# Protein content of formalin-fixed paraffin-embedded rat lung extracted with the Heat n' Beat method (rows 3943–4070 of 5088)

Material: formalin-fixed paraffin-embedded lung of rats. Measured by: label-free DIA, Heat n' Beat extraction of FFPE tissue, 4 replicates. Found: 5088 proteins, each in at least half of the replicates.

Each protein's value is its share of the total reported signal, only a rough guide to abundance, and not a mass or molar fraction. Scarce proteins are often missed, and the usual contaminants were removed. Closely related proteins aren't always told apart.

| rank | gene | protein name | amount (ppm) | detected in |
| --- | --- | --- | --- | --- |
| 3943 | Erg | ETS transcription factor ERG | 8.7 | 4/4 |
| 3944 | Arhgef18 | Rho/Rac guanine nucleotide exchange factor 18 | 8.7 | 4/4 |
| 3945 | Ubr1 |  | 8.7 | 4/4 |
| 3946 | Nup37 | Nucleoporin Nup37 | 8.7 | 4/4 |
| 3947 | Prnp | Major prion protein | 8.7 | 4/4 |
| 3948 | Ca8 | Carbonic anhydrase-related protein | 8.7 | 4/4 |
| 3949 | Paf1 | RNA polymerase II-associated factor 1 homolog | 8.6 | 4/4 |
| 3950 | Atxn2 | Ataxin 2 | 8.6 | 4/4 |
| 3951 | Cdk11b | Cyclin-dependent kinase 11B | 8.6 | 4/4 |
| 3952 | Mrpl1 | Large ribosomal subunit protein uL1m | 8.6 | 4/4 |
| 3953 | Selenot | Thioredoxin reductase-like selenoprotein T | 8.6 | 3/4 |
| 3954 | Nop2 | Nucleolar protein 1 | 8.6 | 4/4 |
| 3955 | Stag1 | Cohesin subunit SA | 8.6 | 4/4 |
| 3956 | Plxna1 | Plexin-A1 | 8.6 | 4/4 |
| 3957 | Gstt1 | Glutathione S-transferase theta-1 | 8.6 | 4/4 |
| 3958 | Smarcc1 | SWI/SNF related, matrix associated, actin dependent regulator of chromatin, subfamily c, member 1 | 8.6 | 4/4 |
| 3959 | Akap9 | A-kinase anchoring protein 9 | 8.6 | 4/4 |
| 3960 | Sec62 | Translocation protein SEC62 | 8.6 | 4/4 |
| 3961 | Bcs1l | Mitochondrial chaperone BCS1 | 8.6 | 3/4 |
| 3962 | Usp24 | ubiquitinyl hydrolase 1 | 8.6 | 4/4 |
| 3963 | Mmp2 | 72 kDa type IV collagenase | 8.6 | 4/4 |
| 3964 | Ifitm2 | Interferon induced transmembrane protein 3 | 8.6 | 4/4 |
| 3965 | Setd3 | Actin-histidine N-methyltransferase | 8.6 | 4/4 |
| 3966 | Zwint | Outer kinetochore KNL1 complex subunit ZWINT | 8.5 | 4/4 |
| 3967 | Mcc | MCC regulator of WNT signaling pathway | 8.5 | 4/4 |
| 3968 | Evc2 | EvC ciliary complex subunit 2 | 8.5 | 4/4 |
| 3969 | Rap2c | Ras-related protein Rap-2 | 8.5 | 4/4 |
| 3970 | Gzmk | Granzyme K | 8.5 | 4/4 |
| 3971 | Pdzd2 | PDZ domain-containing protein 2 | 8.5 | 4/4 |
| 3972 | Ikbip | Inhibitor of nuclear factor kappa-B kinase-interacting protein | 8.5 | 4/4 |
| 3973 | Brd3 | Bromodomain containing 3 | 8.5 | 4/4 |
| 3974 | Gdpd1 | Lysophospholipase D GDPD1 | 8.5 | 4/4 |
| 3975 | Rbm26 |  | 8.5 | 4/4 |
| 3976 | Ttc7b | Tetratricopeptide repeat domain 7B | 8.5 | 4/4 |
| 3977 | Enpp3 | Ectonucleotide pyrophosphatase/phosphodiesterase family member 3 | 8.5 | 4/4 |
| 3978 | Tpk1 | Thiamin pyrophosphokinase 1 | 8.5 | 4/4 |
| 3979 | Chmp7 | Charged multivesicular body protein 7 | 8.5 | 4/4 |
| 3980 | Gtf2f1 | General transcription factor IIF subunit 1 | 8.5 | 4/4 |
| 3981 | Btrc | Beta-transducin repeat containing E3 ubiquitin protein ligase | 8.5 | 3/4 |
| 3982 | Sphk2 |  | 8.5 | 4/4 |
| 3983 | Rpa2 | Replication protein A 32 kDa subunit | 8.5 | 2/4 |
| 3984 | Tmco1 | Calcium load-activated calcium channel | 8.5 | 4/4 |
| 3985 | Vps41 | Vacuolar protein sorting-associated protein 41 homolog | 8.5 | 4/4 |
| 3986 | Erlec1 | Endoplasmic reticulum lectin | 8.4 | 4/4 |
| 3987 | Smtnl2 | Smoothelin-like 2 | 8.4 | 4/4 |
| 3988 | Ube4b | Ubiquitin conjugation factor E4 | 8.4 | 4/4 |
| 3989 | Ppp1r8 |  | 8.4 | 4/4 |
| 3990 | Vrk1 | non-specific serine/threonine protein kinase | 8.4 | 4/4 |
| 3991 | Mios | Meiosis regulator for oocyte development | 8.4 | 4/4 |
| 3992 | Aldh5a1 | Succinate-semialdehyde dehydrogenase, mitochondrial | 8.4 | 4/4 |
| 3993 | Pih1d1 | PIH1 domain-containing protein 1 | 8.4 | 4/4 |
| 3994 | Acox3 | Acyl-coenzyme A oxidase | 8.4 | 4/4 |
| 3995 | Ovca2 |  | 8.4 | 4/4 |
| 3996 | Lsm14a | LSM14A mRNA processing body assembly factor | 8.4 | 4/4 |
| 3997 | Rps6ka1 | Ribosomal protein S6 kinase | 8.4 | 4/4 |
| 3998 | Smchd1 | Structural maintenance of chromosomes flexible hinge domain containing 1 | 8.4 | 4/4 |
| 3999 | Acot8 | Acyl-coenzyme A thioesterase 8 | 8.4 | 4/4 |
| 4000 | Ncor2 | Nuclear receptor co-repressor 2 | 8.4 | 3/4 |
| 4001 | Plin2 | Perilipin | 8.4 | 3/4 |
| 4002 | Nelfa | Negative elongation factor complex member A | 8.3 | 4/4 |
| 4003 | Washc3 | WASH complex subunit 3 | 8.3 | 4/4 |
| 4004 | Lifr | Leukemia inhibitory factor receptor | 8.3 | 4/4 |
| 4005 | Washc1 | WASH complex subunit 1 | 8.3 | 4/4 |
| 4006 | Atad2 | ATPase family AAA domain-containing protein 2 | 8.3 | 4/4 |
| 4007 | Mical1 | [F-actin]-monooxygenase MICAL1 | 8.3 | 4/4 |
| 4008 | Nudt21 | Cleavage and polyadenylation specificity factor subunit 5 | 8.3 | 4/4 |
| 4009 | Ndufs6 | NADH dehydrogenase [ubiquinone] iron-sulfur protein 6, mitochondrial | 8.3 | 4/4 |
| 4010 | Pdcd11 |  | 8.3 | 4/4 |
| 4011 | Elp3 |  | 8.3 | 4/4 |
| 4012 | Safb2 | Scaffold attachment factor B2 | 8.3 | 4/4 |
| 4013 | Nup43 | LOC683983 protein | 8.3 | 4/4 |
| 4014 | Asap2 | ArfGAP with SH3 domain, ankyrin repeat and PH domain 2 | 8.3 | 4/4 |
| 4015 | Mki67 | Marker of proliferation Ki-67 | 8.3 | 4/4 |
| 4016 | Nob1 | RNA-binding protein NOB1 | 8.3 | 3/4 |
| 4017 | Nudcd1 | NudC domain-containing protein 1 | 8.3 | 4/4 |
| 4018 | Gpn1 | GPN-loop GTPase | 8.3 | 4/4 |
| 4019 | Selenoo |  | 8.2 | 4/4 |
| 4020 | Ublcp1 | Ubiquitin-like domain-containing CTD phosphatase 1 | 8.2 | 4/4 |
| 4021 | Snf8 | Vacuolar-sorting protein SNF8 | 8.2 | 4/4 |
| 4022 | Cobl | Protein cordon-bleu | 8.2 | 3/4 |
| 4023 | Abcf3 | ATP-binding cassette sub-family F member 3 | 8.2 | 4/4 |
| 4024 | Slc7a5 | Large neutral amino acids transporter small subunit 1 | 8.2 | 4/4 |
| 4025 | Phf2 | GRC5 | 8.2 | 4/4 |
| 4026 | Ergic3 | Endoplasmic reticulum-Golgi intermediate compartment protein | 8.2 | 4/4 |
| 4027 | Tubal3 | Tubulin alpha chain | 8.2 | 3/4 |
| 4028 | Ppip5k2 | Inositol hexakisphosphate and diphosphoinositol-pentakisphosphate kinase | 8.2 | 4/4 |
| 4029 | Frrs1 | Ferric-chelate reductase 1 | 8.2 | 4/4 |
| 4030 | Acss2 | Propionate--CoA ligase | 8.2 | 4/4 |
| 4031 | Trappc2b | Trafficking protein particle complex subunit 2B | 8.2 | 4/4 |
| 4032 | Srpk2 | non-specific serine/threonine protein kinase | 8.2 | 4/4 |
| 4033 | Msh2 | DNA mismatch repair protein | 8.2 | 4/4 |
| 4034 | Cdc40 | Pre-mRNA-processing factor 17 | 8.2 | 4/4 |
| 4035 | Ggct | gamma-glutamylcyclotransferase | 8.2 | 4/4 |
| 4036 | Htt |  | 8.1 | 4/4 |
| 4037 | Agfg2 | ArfGAP with FG repeats 2 | 8.1 | 4/4 |
| 4038 | Ado | 2-aminoethanethiol dioxygenase | 8.1 | 4/4 |
| 4039 | Rmnd5a |  | 8.1 | 3/4 |
| 4040 | Ift122 | Intraflagellar transport protein 122 homolog | 8.1 | 4/4 |
| 4041 | Neu1 | Sialidase-1 | 8.1 | 4/4 |
| 4042 | Exosc1 | Exosome component 1 | 8.1 | 4/4 |
| 4043 | Map1a | Microtubule-associated protein 1A | 8.1 | 4/4 |
| 4044 | Rfx1 | Regulatory factor X1 | 8.1 | 4/4 |
| 4045 | Aktip | AKT-interacting protein | 8.1 | 4/4 |
| 4046 | Cars2 | cysteine--tRNA ligase | 8.1 | 4/4 |
| 4047 | Sqstm1 | Sequestosome-1 | 8.1 | 4/4 |
| 4048 | Wwp1 | NEDD4-like E3 ubiquitin-protein ligase WWP1 | 8.1 | 4/4 |
| 4049 | Mrps21 | Mitochondrial ribosomal protein S21 | 8.1 | 4/4 |
| 4050 | Ggact | Gamma-glutamylaminecyclotransferase | 8.1 | 4/4 |
| 4051 | Xpo4 | Exportin-4 | 8.1 | 4/4 |
| 4052 | Mrps26 | Small ribosomal subunit protein mS26 | 8 | 3/4 |
| 4053 | Akt2 | non-specific serine/threonine protein kinase | 8 | 4/4 |
| 4054 | Elac2 | Zinc phosphodiesterase ELAC protein 2 | 8 | 4/4 |
| 4055 | Mindy3 | Ubiquitin carboxyl-terminal hydrolase MINDY | 8 | 4/4 |
| 4056 | Pus7 | Pseudouridylate synthase 7 homolog | 8 | 4/4 |
| 4057 | Nudt16l1 | Tudor-interacting repair regulator protein | 8 | 4/4 |
| 4058 | Rab24 | RAB24, member RAS oncogene family | 8 | 4/4 |
| 4059 | RGD1310429 |  | 8 | 4/4 |
| 4060 | Ppp1r2 | Protein phosphatase inhibitor 2 | 8 | 4/4 |
| 4061 | Taok1 | Serine/threonine-protein kinase TAO1 | 8 | 4/4 |
| 4062 | Srpx | Sushi repeat-containing protein SRPX | 8 | 3/4 |
| 4063 | Wdr70 | WD repeat-containing protein 70 | 8 | 4/4 |
| 4064 | Raver2 | Ribonucleoprotein, PTB-binding 2 | 8 | 4/4 |
| 4065 | Cd55 | CD55 molecule (Cromer blood group) | 8 | 3/4 |
| 4066 | Mrgbp | MRG domain binding protein | 8 | 3/4 |
| 4067 | Wdr7 | WD repeat-containing protein 7 | 7.9 | 4/4 |
| 4068 | Rab6a | Ras-related protein Rab-6A | 7.9 | 3/4 |
| 4069 | Eci3 | Enoyl-CoA delta isomerase 2 | 7.9 | 4/4 |
| 4070 | Mrpl21 | Large ribosomal subunit protein bL21m | 7.9 | 4/4 |